Ctdnep1 CTD nuclear envelope phosphatase 1, Rattus norvegicus [Q3B7T6]

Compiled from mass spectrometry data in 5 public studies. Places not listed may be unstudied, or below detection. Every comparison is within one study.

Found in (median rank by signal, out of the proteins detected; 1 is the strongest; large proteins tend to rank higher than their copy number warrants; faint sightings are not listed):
- spinal cord	no. 3800 of 6200 (3 studies, 3400 to 4000)
- INS-1E cells	no. 5900 of 10000 (1 study)

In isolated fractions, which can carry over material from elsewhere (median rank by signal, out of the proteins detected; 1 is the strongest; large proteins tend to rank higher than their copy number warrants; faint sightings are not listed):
- L6 myoblasts, membranes	no. 1800 of 6200 (1 study)

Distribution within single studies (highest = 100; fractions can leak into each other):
- fractions of INS-1E cells: nucleus 100, membranes 72, whole 30

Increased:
- spinal cord of adult Sprague-Dawley rats; cryoapplication spinal cord injury site vs intact (15 h): 2.9× (n=2)

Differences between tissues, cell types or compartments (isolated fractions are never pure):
- Rattus norvegicus INS-1E cells; membrane fraction vs total lysate: 2× higher (n=3)
- Rattus norvegicus INS-1E cells; nucleus vs total lysate: 3.2× higher (n=3)